## Metabolites in cultured Plasmodium falciparum 3D7-infected human red blood cells

Asexual blood-stage Plasmodium falciparum 3D7 parasites were grown in human red blood cells in RPMI medium with Albumax. The cultures were magnetically enriched for infected cells and held for 2.5 hours without drug before methanol extraction and targeted negative-mode LC-MS. The extract contains metabolites from both the parasite and its host red cell.

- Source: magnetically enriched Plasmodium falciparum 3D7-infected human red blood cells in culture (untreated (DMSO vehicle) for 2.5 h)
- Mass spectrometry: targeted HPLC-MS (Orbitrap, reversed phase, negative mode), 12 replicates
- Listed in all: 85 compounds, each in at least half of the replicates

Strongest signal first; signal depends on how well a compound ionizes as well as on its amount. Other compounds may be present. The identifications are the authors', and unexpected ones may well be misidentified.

- Glutamic acid
- Lactic acid
- Aspartic acid
- 1,3-Bisphosphoglyceric acid or 2,3-Bisphosphoglyceric acid
- dGTP or ATP
- Glutathione
- Malic acid
- Isoleucine
- Leucine
- Glutathione disulfide
- Glutamine
- Pro-Asp
- Pyroglutamic acid
- UTP
- 3-Phosphoglyceric acid
- 4'-Phosphopantothenic acid
- NAD+
- N-Carbamoylaspartic acid
- dGDP or ADP
- Hexose
- 5-Aminopentanoic acid
- Citric acid or Isocitric acid
- UDP-glucose
- 2-Oxoglutaric acid
- Fructose 1,6-bisphosphate
- UDP-N-acetylglucosamine
- Methionine
- UMP
- myo-Inositol
- Maleic acid
- NADP+
- dGMP or AMP
- 6-Phosphogluconic acid
- Asparagine
- 4-Aminobutyric acid
- UDP
- dTTP
- CDP-ethanolamine
- CTP
- Fumaric acid
- GTP
- Pro-Glu
- GMP
- Nicotinic acid
- Hexose phosphate
- Hydroxyproline or Aminolevulinic acid
- N-Acetylalanine
- N-Acetylglutamic acid
- S-Adenosylhomocysteine
- Histidine
- dATP
- CMP
- Orotic acid
- Sedoheptulose bisphosphate
- GDP
- Folic acid
- CDP
- UDP-glucuronic acid
- dCTP
- Dihydroorotic acid
- dTDP
- N-Acetylornithine
- PRPP
- NADPH
- Acetyl-CoA
- ADP-glucose
- NADH
- Pro-Glu-Glu-Lys
- FAD
- Acetyllysine
- Argininosuccinic acid
- dCDP
- CDP-choline
- dTMP
- dCMP
- NMN
- dAMP
- CoA
- 4-Phosphopantetheine
- cAMP
- FMN
- Biotin
- Orotidine 5'-monophosphate
- Indole
- 5'-Methylthioadenosine

Glutamate, lactate and aspartate give the largest signals. Lactate reflects the heavy glycolytic flux of both parasite and red cell, and the bisphosphoglycerate signal likely includes the host's abundant 2,3-bisphosphoglycerate. Peak areas depend on how well each compound ionizes, so they are not directly comparable between metabolites.